Title: Alg12 Dol-P-Man:Man(7)GlcNAc(2)-PP-Dol alpha-1,6-mannosyltransferase, Drosophila melanogaster

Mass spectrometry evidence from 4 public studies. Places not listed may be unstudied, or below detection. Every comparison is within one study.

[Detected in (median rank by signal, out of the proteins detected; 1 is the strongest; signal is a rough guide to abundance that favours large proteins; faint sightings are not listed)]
- prepupa | rank 590 of 6900 (1 study)
- larva | rank 780 of 5000 (1 study)

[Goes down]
- P. entomophila infection (6 h) vs uninfected [dissected guts of adult male Drosophila melanogaster]: 2x (n=5)
- P. entomophila infection (16 h) vs uninfected [dissected guts of adult male Drosophila melanogaster]: 2.4x (n=5)
- P. entomophila infection (16 h) vs uninfected [dissected guts of adult female Drosophila melanogaster]: 3.3x (n=5)

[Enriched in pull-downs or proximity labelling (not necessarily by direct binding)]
- Golgi Mgat2-TurboID vs cytosolic V5-TurboID labeling [NeutrAvidin pull-downs of biotinylated proteins from fat body of Drosophila melanogaster larvae 6 h after wing imaginal disc ablation]: 280x (n=3)
- ER BirA*G3-ER vs cytosolic V5-TurboID labeling [NeutrAvidin pull-downs of biotinylated proteins from fat body of Drosophila melanogaster larvae 6 h after wing imaginal disc ablation]: 400x (n=3)
- Golgi Mgat2-TurboID vs lacZ without TurboID [NeutrAvidin pull-downs of biotinylated proteins from fat body of Drosophila melanogaster larvae 6 h after wing imaginal disc ablation]: quantified only in Golgi Mgat2-TurboID (n=3)
- Golgi Mgat2-TurboID vs cytosolic V5-TurboID labeling [NeutrAvidin pull-downs of biotinylated proteins from fat body of Drosophila melanogaster larvae 0 h after wing imaginal disc ablation]: 440x (n=3); this study has 3 more such comparisons
- dSTING-MiniTurbo pull-down vs EGFP control [streptavidin pull-downs of biotinylated proteins from Drosophila S2 cells]: 8x (n=6)